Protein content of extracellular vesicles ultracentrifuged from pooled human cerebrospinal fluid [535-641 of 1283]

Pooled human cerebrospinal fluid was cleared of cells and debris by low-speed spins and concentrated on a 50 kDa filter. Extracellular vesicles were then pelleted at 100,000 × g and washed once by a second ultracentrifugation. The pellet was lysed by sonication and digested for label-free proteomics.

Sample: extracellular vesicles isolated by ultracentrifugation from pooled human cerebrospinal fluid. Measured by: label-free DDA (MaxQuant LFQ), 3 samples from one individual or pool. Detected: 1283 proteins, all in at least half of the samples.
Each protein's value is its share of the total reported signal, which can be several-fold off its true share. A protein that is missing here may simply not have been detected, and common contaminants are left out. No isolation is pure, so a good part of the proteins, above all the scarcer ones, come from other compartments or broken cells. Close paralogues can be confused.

PPIA (Peptidyl-prolyl cis-trans isomerase A): 37 ppm, usual location: cytoplasm and secreted; RAP1B/RAP1BL (Ras-related protein Rap-1b): 37 ppm, usual location: cell membrane and cytoplasm; PSMA1 (Proteasome subunit alpha type-1): 37 ppm, usual location: cytoplasm and nucleus; LGALS1 (Galectin-1): 36 ppm, usual location: secreted and extracellular space; CACNA2D2 (Voltage-dependent calcium channel subunit alpha-2/delta-2): 36 ppm, usual location: membrane; ADAMTSL3 (ADAMTS-like protein 3): 36 ppm, usual location: secreted and extracellular space; HSPA1B/HSPA1A (Heat shock 70 kDa protein 1B): 36 ppm, usual location: cytoplasm and cytoskeleton; C1RL (Complement C1r subcomponent-like protein): 36 ppm, usual location: secreted; ADAMTS1 (A disintegrin and metalloproteinase with thrombospondin motifs 1): 35 ppm, usual location: secreted and extracellular space; FLOT1 (Flotillin-1): 35 ppm, usual location: cell membrane and endosome; ITGAM (Integrin alpha-M): 35 ppm, usual location: cell membrane and membrane raft; VCAM1 (Vascular cell adhesion protein 1): 35 ppm, usual location: cell membrane and secreted; SLC4A1 (Band 3 anion transport protein): 35 ppm, usual location: cell membrane and basolateral cell membrane; DNAJC3 (DnaJ homolog subfamily C member 3): 34 ppm, usual location: endoplasmic reticulum; LY6H (Lymphocyte antigen 6H): 34 ppm, usual location: cell membrane; NBL1 (Neuroblastoma suppressor of tumorigenicity 1): 34 ppm, usual location: secreted; IGHV1-2 (Immunoglobulin heavy variable 1-2): 34 ppm, usual location: secreted and cell membrane; CHST1 (Carbohydrate sulfotransferase 1): 34 ppm, usual location: Golgi; CANT1 (Soluble calcium-activated nucleotidase 1): 33 ppm, usual location: endoplasmic reticulum and Golgi; PAPPA2 (Pappalysin-2): 33 ppm, usual location: secreted; RBP3 (Retinol-binding protein 3): 33 ppm, usual location: secreted and extracellular space; H1-2/H1-4/H1-3 (Histone H1.2): 33 ppm, usual location: nucleus and chromosome; COL4A2 (Collagen alpha-2(IV) chain): 33 ppm, usual location: secreted and extracellular space; VAT1 (Synaptic vesicle membrane protein VAT-1 homolog): 33 ppm, usual location: cytoplasm and mitochondrion; FLOT2 (Flotillin-2): 33 ppm, usual location: cell membrane and membrane.
CNTFR (Ciliary neurotrophic factor receptor subunit alpha): 33 ppm, usual location: cell membrane; SIAE (Sialate O-acetylesterase): 33 ppm, usual location: lysosome and cytoplasm; COL15A1 (Collagen alpha-1(XV) chain): 32 ppm, usual location: secreted and extracellular space; PGAM1 (Phosphoglycerate mutase 1): 32 ppm; PODN (Podocan): 32 ppm, usual location: secreted and extracellular space; ACHE (Acetylcholinesterase): 32 ppm, usual location: synapse and secreted; PLEKHB2 (Pleckstrin homology domain-containing family B member 2): 32 ppm, usual location: recycling endosome membrane; CPXM1 (Probable carboxypeptidase X1): 32 ppm, usual location: secreted; ANXA1 (Annexin A1): 32 ppm, usual location: nucleus and cytoplasm; KCNJ13 (Inward rectifier potassium channel 13): 32 ppm, usual location: membrane and cell membrane; CHST14 (Carbohydrate sulfotransferase 14): 31 ppm, usual location: Golgi; ITGB2 (Integrin beta-2): 31 ppm, usual location: cell membrane and membrane raft; PTPRG (Receptor-type tyrosine-protein phosphatase gamma): 31 ppm, usual location: membrane; COCH (Cochlin): 31 ppm, usual location: secreted and extracellular space; SORT1 (Sortilin): 30 ppm, usual location: Golgi and endosome membrane; RHOA (Transforming protein RhoA): 30 ppm, usual location: cell membrane and cytoplasm; GALNT7 (N-acetylgalactosaminyltransferase 7): 30 ppm, usual location: Golgi; CUTA (Protein CutA): 30 ppm; CFL1 (Cofilin-1): 30 ppm, usual location: nucleus and cytoplasm; FAT1 (Protocadherin Fat 1): 30 ppm, usual location: cell membrane and nucleus; TSG101 (Tumor susceptibility gene 101 protein): 30 ppm, usual location: cytoplasm and early endosome membrane; CCN3 (CCN family member 3): 30 ppm, usual location: secreted and cytoplasm; NHERF1 (Na(+)/H(+) exchange regulatory cofactor NHE-RF1): 30 ppm, usual location: cytoplasm and apical cell membrane; AP2B1 (AP-2 complex subunit beta): 30 ppm, usual location: cell membrane and membrane; IDS (Iduronate 2-sulfatase): 30 ppm, usual location: lysosome.
PLSCR1 (Phospholipid scramblase 1): 29 ppm, usual location: cell membrane and nucleus; SFRP1 (Secreted frizzled-related protein 1): 29 ppm, usual location: secreted; TOLLIP (Toll-interacting protein): 29 ppm, usual location: cytoplasm and endosome; PPIB (Peptidyl-prolyl cis-trans isomerase B): 29 ppm, usual location: virion and endoplasmic reticulum; CPN1 (Carboxypeptidase N catalytic chain): 29 ppm, usual location: secreted and extracellular space; GALNT1 (Polypeptide N-acetylgalactosaminyltransferase 1): 29 ppm, usual location: Golgi and secreted; COL4A1 (Collagen alpha-1(IV) chain): 29 ppm, usual location: secreted and extracellular space; PSMB5 (Proteasome subunit beta type-5): 29 ppm, usual location: cytoplasm and nucleus; CADM2 (Cell adhesion molecule 2): 29 ppm, usual location: cell membrane and synapse; F9 (Coagulation factor IX): 29 ppm, usual location: secreted; KIF20B (Kinesin-like protein KIF20B): 29 ppm, usual location: nucleus and cytoplasm; HLA-DRA (HLA class II histocompatibility antigen, DR alpha chain): 29 ppm, usual location: cell membrane and endoplasmic reticulum; VASN (Vasorin): 29 ppm, usual location: membrane and secreted; PGK1 (Phosphoglycerate kinase 1): 28 ppm, usual location: cytoplasm and cytosol; PDCD6 (Programmed cell death protein 6): 28 ppm, usual location: endoplasmic reticulum and cytoplasmic vesicle; HYAL1 (Hyaluronidase-1): 28 ppm, usual location: secreted and lysosome; MMRN2 (Multimerin-2): 28 ppm, usual location: secreted and extracellular space; PSMA6 (Proteasome subunit alpha type-6): 28 ppm, usual location: cytoplasm and nucleus; ST8SIA5 (Alpha-2,8-sialyltransferase 8E): 28 ppm, usual location: Golgi; ENDOD1 (Endonuclease domain-containing 1 protein): 28 ppm, usual location: secreted; MAN2A1 (Alpha-mannosidase 2): 28 ppm, usual location: Golgi; HYOU1 (Hypoxia up-regulated protein 1): 28 ppm, usual location: endoplasmic reticulum; CHST7 (Carbohydrate sulfotransferase 7): 28 ppm, usual location: Golgi; PCDHAC2 (Protocadherin alpha-C2): 28 ppm, usual location: cell membrane; UGGT1 (UDP-glucose:glycoprotein glucosyltransferase 1): 27 ppm, usual location: endoplasmic reticulum.
TSPAN6 (Tetraspanin-6): 27 ppm, usual location: membrane; ASPH (Aspartyl/asparaginyl beta-hydroxylase): 27 ppm, usual location: endoplasmic reticulum and sarcoplasmic reticulum membrane; CAMK2B (Calcium/calmodulin-dependent protein kinase type II subunit beta): 27 ppm, usual location: cytoplasm and cytoskeleton; ADGRL1 (Adhesion G protein-coupled receptor L1): 27 ppm, usual location: cell membrane and cell projection; MARCKS (Myristoylated alanine-rich C-kinase substrate): 27 ppm, usual location: cell membrane and cytoplasm; ITLN1 (Intelectin-1): 27 ppm, usual location: cell membrane and secreted; CLIC6 (Chloride intracellular channel protein 6): 26 ppm, usual location: cytoplasm and cell membrane; SLC20A2 (Sodium-dependent phosphate transporter 2): 26 ppm, usual location: cell membrane and apical cell membrane; IGSF10 (Immunoglobulin superfamily member 10): 26 ppm, usual location: secreted; GAL3ST4 (Galactose-3-O-sulfotransferase 4): 26 ppm, usual location: Golgi; SPOCK2 (Testican-2): 26 ppm, usual location: secreted and extracellular space; GNB2 (Guanine nucleotide-binding protein G(I)/G(S)/G(T) subunit beta-2): 26 ppm, usual location: cytoplasm and perinuclear region; SPON2 (Spondin-2): 26 ppm, usual location: secreted and extracellular space; FGFR1 (Fibroblast growth factor receptor 1): 26 ppm, usual location: cell membrane and nucleus; PENK (Proenkephalin-A): 25 ppm, usual location: cytoplasmic vesicle and secretory vesicle; ARF1/ARF3 (ADP-ribosylation factor 1): 25 ppm, usual location: Golgi and synapse; RGMA (Repulsive guidance molecule A): 25 ppm, usual location: cell membrane; DPP6 (A-type potassium channel modulatory protein DPP6): 25 ppm, usual location: cell membrane; SCRG1 (Scrapie-responsive protein 1): 25 ppm, usual location: secreted; CXCL12 (Stromal cell-derived factor 1): 25 ppm, usual location: secreted; CPXM2 (Inactive carboxypeptidase-like protein X2): 25 ppm, usual location: secreted; CTSC (Dipeptidyl peptidase 1): 25 ppm, usual location: lysosome; SMOC1 (SPARC-related modular calcium-binding protein 1): 25 ppm, usual location: secreted and extracellular space; GPNMB (Transmembrane glycoprotein NMB): 25 ppm, usual location: cell membrane and melanosome membrane; PSMA4 (Proteasome subunit alpha type-4): 25 ppm, usual location: cytoplasm and nucleus.
CHST6 (Carbohydrate sulfotransferase 6): 25 ppm, usual location: Golgi; PSMB6 (Proteasome subunit beta type-6): 25 ppm, usual location: cytoplasm and nucleus; CNTN6 (Contactin-6): 25 ppm, usual location: cell membrane; CYSTM1 (Cysteine-rich and transmembrane domain-containing protein 1): 24 ppm, found in 2 of 3, usual location: membrane; EHD1 (EH domain-containing protein 1): 24 ppm, usual location: recycling endosome membrane and early endosome membrane; HLA-A (HLA class I histocompatibility antigen, A alpha chain): 24 ppm, usual location: cell membrane and endoplasmic reticulum; LRRC17 (Leucine-rich repeat-containing protein 17): 24 ppm, usual location: secreted and extracellular space.